## iunH, Nucleoside hydrolase, IUNH family in Clostridioides difficile

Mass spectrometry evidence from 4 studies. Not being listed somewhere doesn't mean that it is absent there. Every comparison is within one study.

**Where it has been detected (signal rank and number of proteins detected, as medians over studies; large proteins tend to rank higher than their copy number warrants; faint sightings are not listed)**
* cultured cells (Clostridioides difficile with Agathobacter rectalis)	rank 100 of 1700 (1 study)
* cultured cells	rank 210 of 1600 (3 studies, 190 to 230)

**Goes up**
* co-culture with Agathobacter rectalis vs mono-culture, in Clostridioides difficile 630 grown anaerobically in mGAM medium: 2.7× (n=4)

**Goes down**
* co-culture with Bifidobacterium longum (separated by transwell membrane, 10 h) vs monoculture, in Clostridioides difficile ATCC 9689 cells grown in RCM medium in a transwell bottom chamber: 2.8× (n=4)